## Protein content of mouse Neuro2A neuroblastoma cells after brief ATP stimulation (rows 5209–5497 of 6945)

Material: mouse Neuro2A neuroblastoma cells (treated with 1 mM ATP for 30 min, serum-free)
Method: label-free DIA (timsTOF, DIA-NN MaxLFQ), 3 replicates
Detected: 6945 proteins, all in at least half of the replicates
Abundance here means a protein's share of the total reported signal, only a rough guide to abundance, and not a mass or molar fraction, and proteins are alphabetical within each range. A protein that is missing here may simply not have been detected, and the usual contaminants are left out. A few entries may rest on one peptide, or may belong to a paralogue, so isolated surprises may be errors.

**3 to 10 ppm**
gene,accession,name
Abca3,Q8R420,Phospholipid-transporting ATPase ABCA3
Abcb1a,P21447,ATP-dependent translocase ABCB1
Abhd17b,Q7M759,Alpha/beta hydrolase domain-containing protein 17B
Acad11,Q80XL6,Acyl-CoA dehydrogenase family member 11
Acbd6,Q9D061,Acyl-CoA-binding domain-containing protein 6
Ache,P21836,Acetylcholinesterase
Acsf3,Q3URE1,"Malonate--CoA ligase ACSF3, mitochondrial"
Actr6,Q9D864,Actin-related protein 6
Adcyap1r1,P70205,Pituitary adenylate cyclase-activating polypeptide type I receptor
Adss1,P28650,Adenylosuccinate synthetase isozyme 1
Agpat2,Q8K3K7,1-acyl-sn-glycerol-3-phosphate acyltransferase beta
Aldh3b1,Q80VQ0,Aldehyde dehydrogenase family 3 member B1
Alg6,Q3TAE8,"Dolichyl pyrophosphate Man9GlcNAc2 alpha-1,3-glucosyltransferase"
Alkbh6,Q8K2U2,Probable RNA/DNA demethylase ALKBH6
Ank3,G5E8K5,Ankyrin-3
Ankrd10,Q99LW0,Ankyrin repeat domain-containing protein 10
Ankrd13a,Q80UP5,Ankyrin repeat domain-containing protein 13A
Ankzf1,Q80UU1,tRNA endonuclease ANKZF1
Ano8,Q6PB70,Anoctamin-8
Ap5z1,Q3U829,AP-5 complex subunit zeta-1
Arap3,Q8R5G7,"Arf-GAP with Rho-GAP domain, ANK repeat and PH domain-containing protein 3"
Arfgef1,G3X9K3,Brefeldin A-inhibited guanine nucleotide-exchange protein 1
Arhgap21,Q6DFV3,Rho GTPase-activating protein 21
Arl10,Q9QXJ4,ADP-ribosylation factor-like protein 10
Asxl2,Q8BZ32,Putative Polycomb group protein ASXL2
Atf7,Q8R0S1,Cyclic AMP-dependent transcription factor ATF-7
Atg4b,Q8BGE6,Cysteine protease ATG4B
Atp11c,Q9QZW0,Phospholipid-transporting ATPase 11C
Atp5pf,P97450,"ATP synthase peripheral stalk subunit F6, mitochondrial"
Atpaf1,Q811I0,ATP synthase mitochondrial F1 complex assembly factor 1
Atxn3,Q9CVD2,Ataxin-3
B3GNT2,Q9Z222,"N-acetyllactosaminide beta-1,3-N-acetylglucosaminyltransferase 2"
B4gat1,Q8BWP8,"Beta-1,4-glucuronyltransferase 1"
Bahd1,Q497V6,Bromo adjacent homology domain-containing 1 protein
Banp,Q8VBU8,Protein BANP
Bap1,Q99PU7,Ubiquitin carboxyl-terminal hydrolase BAP1
Bmpr2,O35607,Bone morphogenetic protein receptor type-2
Bod1l,E9Q6J5,Biorientation of chromosomes in cell division protein 1-like 1
Borcs5,Q9D920,BLOC-1-related complex subunit 5
Brip1,Q5SXJ3,Fanconi anemia group J protein homolog
Brms1l,Q3U1T3,Breast cancer metastasis-suppressor 1-like protein
Btbd9,Q8C726,BTB/POZ domain-containing protein 9
Bub1,O08901,Mitotic checkpoint serine/threonine-protein kinase BUB1
Calcoco1,Q8CGU1,Calcium-binding and coiled-coil domain-containing protein 1
Cbs,Q91WT9,Cystathionine beta-synthase
Ccdc85c,E9Q6B2,Coiled-coil domain-containing protein 85C
Ccdc9b,A3KGF9,Coiled-coil domain-containing protein 9B
Ccnl2,Q9JJA7,Cyclin-L2
Cd82,P40237,CD82 antigen
Cenpa,O35216,Histone H3-like centromeric protein A
Cenpe,Q6RT24,Centromere-associated protein E
Cenpn,Q9CZW2,Centromere protein N
Chd1l,Q9CXF7,Chromodomain-helicase-DNA-binding protein 1-like
Chd5,A2A8L1,Chromodomain-helicase-DNA-binding protein 5
Cldnd1,Q9CQX5,Claudin domain-containing protein 1
Clip3,B9EHT4,CAP-Gly domain-containing linker protein 3
Cntn3,Q07409,Contactin-3
Col6a5,A6H584,Collagen alpha-5(VI) chain
Coq8b,Q566J8,"Atypical kinase COQ8B, mitochondrial"
Crcp,O35427,DNA-directed RNA polymerase III subunit RPC9
Cwf19l2,Q8BG79,CWF19-like protein 2
Dag1,Q62165,Dystroglycan 1
Dapk1,Q80YE7,Death-associated protein kinase 1
Ddx25,Q9QY15,ATP-dependent RNA helicase DDX25
Dhrs13,Q5SS80,Dehydrogenase/reductase SDR family member 13
Dhtkd1,A2ATU0,2-oxoadipate dehydrogenase complex component E1
Dlg4,Q62108,Disks large homolog 4
Dmac2l,Q9CRA7,"ATP synthase subunit s, mitochondrial"
Dnajc18,Q9CZJ9,DnaJ homolog subfamily C member 18
Dpf3,P58269,Zinc finger protein DPF3
Dph6,Q9CQ28,Diphthine--ammonia ligase
DSCC1,Q14AI0,Sister chromatid cohesion protein DCC1
Dtd2,Q8BHA3,D-aminoacyl-tRNA deacylase 2
Ebf3,O08791,Transcription factor COE3
Egfl7,Q9QXT5,Epidermal growth factor-like protein 7
Egfr,Q01279,Epidermal growth factor receptor
Ehhadh,Q9DBM2,Peroxisomal bifunctional enzyme
Eif2d,Q61211,Eukaryotic translation initiation factor 2D
Elapor1,A2AFS3,Endosome/lysosome-associated apoptosis and autophagy regulator 1
Eme1,Q8BJW7,Structure-specific endonuclease subunit EME1
Enkd1,Q7TSV9,Enkurin domain-containing protein 1
Ercc6,F8VPZ5,DNA excision repair protein ERCC-6
Etnk1,Q9D4V0,Ethanolamine kinase 1
Ext1,P97464,Exostosin-1
Fam111a,Q9D2L9,Serine protease FAM111A
Fam114a1,Q9D281,Protein Noxp20
Fam193a,Q8CGI1,Protein FAM193A
Fkbp7,O54998,Peptidyl-prolyl cis-trans isomerase FKBP7
Fmnl3,Q6ZPF4,Formin-like protein 3
Fnbp1,Q80TY0,Formin-binding protein 1
Foxred2,Q3USW5,FAD-dependent oxidoreductase domain-containing protein 2
Fpgt,G5E8F4,Fucose-1-phosphate guanylyltransferase
Frk,Q922K9,Tyrosine-protein kinase FRK
Fundc1,Q9DB70,FUN14 domain-containing protein 1
Fuom,Q8R2K1,Fucose mutarotase
Gcfc2,Q8BKT3,Intron Large complex component GCFC2
Gdap2,Q9DBL2,Ganglioside-induced differentiation-associated protein 2
Gde1,Q9JL56,Glycerophosphodiester phosphodiesterase 1
Glrx,Q9QUH0,Glutaredoxin-1
Gltp,Q9JL62,Glycolipid transfer protein
Glul,P15105,Glutamine synthetase
Golga1,Q9CW79,Golgin subfamily A member 1
Golph3l,Q8R088,Golgi phosphoprotein 3-like
Grk2,Q99MK8,Beta-adrenergic receptor kinase 1
Gtf2h1,Q9DBA9,General transcription factor IIH subunit 1
Gtpbp6,Q3U6U5,Putative GTP-binding protein 6
Hira,Q61666,Protein HIRA
Hook1,Q8BIL5,Protein Hook homolog 1
Hps5,P59438,BLOC-2 complex member HPS5
Hypk,Q9CR41,Huntingtin-interacting protein K
Ift81,O35594,Intraflagellar transport protein 81 homolog
Igfbp7,Q61581,Insulin-like growth factor-binding protein 7
Irgm1,Q60766,Immunity-related GTPase family M protein 1
Irgq,Q8VIM9,Immunity-related GTPase family Q protein
Itfg2,Q91WI7,KICSTOR complex protein ITFG2
Itgb5,O70309,Integrin beta-5
Itpr1,P11881,"Inositol 1,4,5-trisphosphate-gated calcium channel ITPR1"
Itprid2,Q922B9,Protein ITPRID2
Jade2,Q6ZQF7,E3 ubiquitin-protein ligase Jade-2
Jam3,Q9D8B7,Junctional adhesion molecule C
Kat2a,Q9JHD2,Histone acetyltransferase KAT2A
Kdm3a,Q6PCM1,Lysine-specific demethylase 3A
Kdm5c,P41230,Lysine-specific demethylase 5C
Kiaa1549,Q68FD9,UPF0606 protein KIAA1549
Klhl42,Q8BFQ9,Kelch-like protein 42
Klhl9,Q6ZPT1,Kelch-like protein 9
Lama4,P97927,Laminin subunit alpha-4
Lats1,Q8BYR2,Serine/threonine-protein kinase LATS1
Limk2,O54785,LIM domain kinase 2
Lin54,Q571G4,Protein lin-54 homolog
Lpin1,Q91ZP3,Phosphatidate phosphatase LPIN1
Lrrc14,Q8VC16,Leucine-rich repeat-containing protein 14
Magee1,Q6PCZ4,Melanoma-associated antigen E1
Man2b2,O54782,Epididymis-specific alpha-mannosidase
Mapk8ip1,Q9WVI9,C-Jun-amino-terminal kinase-interacting protein 1
Mbtps1,Q9WTZ2,Membrane-bound transcription factor site-1 protease
Mecp2,Q9Z2D6,Methyl-CpG-binding protein 2
Med12,A2AGH6,Mediator of RNA polymerase II transcription subunit 12
Med15,Q924H2,Mediator of RNA polymerase II transcription subunit 15
Med30,Q9CQI9,Mediator of RNA polymerase II transcription subunit 30
Mef2d,Q63943,Myocyte-specific enhancer factor 2D
Mettl14,Q3UIK4,N(6)-adenosine-methyltransferase non-catalytic subunit METTL14
Mettl18,Q9CZ09,Histidine protein methyltransferase 1 homolog
Mga,A2AWL7,MAX gene-associated protein
Mid1ip1,Q9CQ20,Mid1-interacting protein 1
Mllt10,O54826,Protein AF-10
Mrnip,Q9D1F5,MRN complex-interacting protein
Msl1,Q6PDM1,Male-specific lethal 1 homolog
Mtus1,Q5HZI1,Microtubule-associated tumor suppressor 1 homolog
Myo6,Q64331,Unconventional myosin-VI
Myrip,Q8K3I4,Rab effector MyRIP
Nagpa,Q8BJ48,N-acetylglucosamine-1-phosphodiester alpha-N-acetylglucosaminidase
Nbn,Q9R207,Nibrin
Nde1,Q9CZA6,Nuclear distribution protein nudE homolog 1
Nectin2,P32507,Nectin-2
Nek1,P51954,Serine/threonine-protein kinase Nek1
Nmi,O35309,N-myc-interactor
Nos1,Q9Z0J4,Nitric oxide synthase 1
Npdc1,Q64322,Neural proliferation differentiation and control protein 1
Nphp4,P59240,Nephrocystin-4
Ntrk3,Q6VNS1,NT-3 growth factor receptor
Nudt17,Q9CWD3,m7GpppN-mRNA hydrolase NUDT17
Ofd1,Q80Z25,Centriole and centriolar satellite protein OFD1
Ogg1,O08760,N-glycosylase/DNA lyase
Osbpl11,Q8CI95,Oxysterol-binding protein-related protein 11
P4htm,Q8BG58,Transmembrane prolyl 4-hydroxylase
Pagr1a,Q99L02,PAXIP1-associated glutamate-rich protein 1A
Pald1,P70261,Paladin
Pank3,Q8R2W9,Pantothenate kinase 3
Parp8,Q3UD82,Protein mono-ADP-ribosyltransferase PARP8
Pawr,Q925B0,PRKC apoptosis WT1 regulator protein
Pbx1,P41778,Pre-B-cell leukemia transcription factor 1
Pcmtd1,P59913,Protein-L-isoaspartate O-methyltransferase domain-containing protein 1
Pde4dip,Q80YT7,Myomegalin
Pex2,P55098,Peroxisome biogenesis factor 2
Phf21b,Q8C966,PHD finger protein 21B
Pi4k2b,Q8CBQ5,Phosphatidylinositol 4-kinase type 2-beta
Pi4kb,Q8BKC8,Phosphatidylinositol 4-kinase beta
Pias4,Q9JM05,E3 SUMO-protein ligase PIAS4
Pkd2,O35245,Polycystin-2
Pkhd1l1,Q80ZA4,Fibrocystin-L
Pnkd,Q69ZP3,Probable thioesterase PNKD
Polg2,Q9QZM2,DNA polymerase subunit gamma-2
Polr2l,P62876,"DNA-directed RNA polymerases I, II, and III subunit RPABC5"
Polr2m,Q6P6I6,DNA-directed RNA polymerase II subunit GRINL1A
Polr3e,Q9CZT4,DNA-directed RNA polymerase III subunit RPC5
Polr3g,Q6NXY9,DNA-directed RNA polymerase III subunit RPC7
Ppfia3,P60469,Liprin-alpha-3
Prkdc,P97313,DNA-dependent protein kinase catalytic subunit
Prorsd1,Q9D820,Prolyl-tRNA synthetase associated domain-containing protein 1
Prr12,E9PYL2,Proline-rich protein 12
Psmb10,O35955,Proteasome subunit beta type-10
Psmc3ip,O35047,Homologous-pairing protein 2 homolog
Ptgfrn,Q9WV91,Prostaglandin F2 receptor negative regulator
Ptprf,A2A8L5,Receptor-type tyrosine-protein phosphatase F
Rab22a,P35285,Ras-related protein Rab-22A
Rab39a,Q8BHD0,Ras-related protein Rab-39A
Rabac1,Q9Z0S9,Prenylated Rab acceptor protein 1
Rad54l2,Q99NG0,Helicase ARIP4
Rc3h1,Q4VGL6,Roquin-1
Rel,P15307,Proto-oncogene c-Rel
Rgl3,Q3UYI5,Ral guanine nucleotide dissociation stimulator-like 3
Rnf123,Q5XPI3,E3 ubiquitin-protein ligase RNF123
Rnf170,Q8CBG9,E3 ubiquitin-protein ligase RNF170
Rnf220,Q6PDX6,E3 ubiquitin-protein ligase Rnf220
Rprd1a,Q8VDS4,Regulation of nuclear pre-mRNA domain-containing protein 1A
Rps6kb1,Q8BSK8,Ribosomal protein S6 kinase beta-1
Rsrc1,Q9DBU6,Serine/Arginine-related protein 53
Rtel1,Q0VGM9,Regulator of telomere elongation helicase 1
Rtkn,Q8C6B2,Rhotekin
Rundc1,Q0VDN7,RUN domain-containing protein 1
Rundc3a,O08576,RUN domain-containing protein 3A
Rxrb,P28704,Retinoic acid receptor RXR-beta
Scrn3,Q3TMH2,Secernin-3
Scyl3,Q9DBQ7,Protein-associating with the carboxyl-terminal domain of ezrin
Sec14l2,Q99J08,SEC14-like protein 2
Sh3bp1,P55194,SH3 domain-binding protein 1
Slc18a2,Q8BRU6,Synaptic vesicular amine transporter
Slc25a28,Q8R0Z5,Mitoferrin-2
Slc25a29,Q8BL03,Mitochondrial basic amino acids transporter
Slc29a2,Q61672,Equilibrative nucleoside transporter 2
Slc35a1,Q61420,CMP-sialic acid transporter
Slc35b4,Q8CIA5,Nucleotide sugar transporter SLC35B4
Slc8a1,P70414,Sodium/calcium exchanger 1
Slc9a8,Q8R4D1,Sodium/hydrogen exchanger 8
Slmap,Q3URD3,Sarcolemmal membrane-associated protein
Smap2,Q7TN29,Stromal membrane-associated protein 2
Sos1,Q62245,Son of sevenless homolog 1
Spag5,Q7TME2,Sperm-associated antigen 5
Sptlc2,P97363,Serine palmitoyltransferase 2
Src,P05480,Proto-oncogene tyrosine-protein kinase Src
St6galnac4,Q9R2B6,"Alpha-N-acetyl-neuraminyl-2,3-beta-galactosyl-1,3-N-acetyl-galactosaminide alpha-2,6-sialyltransferase"
Stard10,Q9JMD3,START domain-containing protein 10
Stard5,Q9EPQ7,StAR-related lipid transfer protein 5
Stx5,Q8K1E0,Syntaxin-5
Synrg,Q5SV85,Synergin gamma
Szrd1,Q6NXN1,SUZ RNA-binding domain-containing
Talpid3,E9PV87,Protein TALPID3
Tatdn3,Q3U1C6,Putative deoxyribonuclease TATDN3
Tfe3,Q64092,Transcription factor E3
Tmem135,Q9CYV5,Transmembrane protein 135
Tmem59,Q9QY73,Transmembrane protein 59
Tmf1,B9EKI3,TATA element modulatory factor
Tmub1,Q9JMG3,Transmembrane and ubiquitin-like domain-containing protein 1
Tnik,P83510,Traf2 and NCK-interacting protein kinase
Tnk2,O54967,Activated CDC42 kinase 1
Traf2,P39429,TNF receptor-associated factor 2
Trim21,Q62191,E3 ubiquitin-protein ligase TRIM21
Trit1,Q80UN9,tRNA dimethylallyltransferase
Trub2,Q91WG3,"Pseudouridylate synthase TRUB2, mitochondrial"
Ttc17,E9PVB5,Tetratricopeptide repeat protein 17
Ttc9b,Q9D6E4,Tetratricopeptide repeat protein 9B
Tti2,Q8BGV4,TELO2-interacting protein 2
Tubgcp6,G5E8P0,Gamma-tubulin complex component 6
Twnk,Q8CIW5,Twinkle mtDNA helicase
Txndc16,Q7TN22,Thioredoxin domain-containing protein 16
Tyw5,A2RSX7,tRNA wybutosine-synthesizing protein 5
Uap1l1,Q3TW96,UDP-N-acetylhexosamine pyrophosphorylase-like protein 1
Ube2b,P63147,Ubiquitin-conjugating enzyme E2 B
Ube2w,Q8VDW4,Ubiquitin-conjugating enzyme E2 W
Ubl3,Q9Z2M6,Ubiquitin-like protein 3
Usp22,Q5DU02,Ubiquitin carboxyl-terminal hydrolase 22
Usp24,B1AY13,Ubiquitin carboxyl-terminal hydrolase 24
Usp37,Q8C0R0,Ubiquitin carboxyl-terminal hydrolase 37
Usp54,Q8BL06,Ubiquitin carboxyl-terminal hydrolase 54
Uxt,Q9WTZ0,Protein UXT
Vsig10,D3YX43,V-set and immunoglobulin domain-containing protein 10
Wls,Q6DID7,Protein wntless homolog
Wrn,O09053,Bifunctional 3'-5' exonuclease/ATP-dependent helicase WRN
Wwox,Q91WL8,WW domain-containing oxidoreductase
Wwp2,Q9DBH0,NEDD4-like E3 ubiquitin-protein ligase WWP2
Xpc,P51612,DNA repair protein complementing XP-C cells homolog
Xrcc4,Q924T3,DNA repair protein XRCC4
Ypel5,P62700,Protein yippee-like 5
Zbtb45,Q52KG4,Zinc finger and BTB domain-containing protein 45
Zcchc2,Q69ZB8,Zinc finger CCHC domain-containing protein 2
Zdhhc2,P59267,Palmitoyltransferase ZDHHC2
Zeb2,Q9R0G7,Zinc finger E-box-binding homeobox 2
Zfp37,P17141,Zinc finger protein 37
Znf24,Q91VN1,Zinc finger protein 24
Znf281,Q99LI5,Zinc finger protein 281
Znf385a,Q8VD12,Zinc finger protein 385A
Znf428,Q8C1M2,Zinc finger protein 428
Znf48,Q3US17,Zinc finger protein 48
Znf511,Q6P0X2,Zinc finger protein 511
Znf668,Q8K2R5,Zinc finger protein 668
Znf687,Q9D2D7,Zinc finger protein 687
Zyg11b,Q3UFS0,Protein zyg-11 homolog B
Zzef1,Q5SSH7,Zinc finger ZZ-type and EF-hand domain-containing protein 1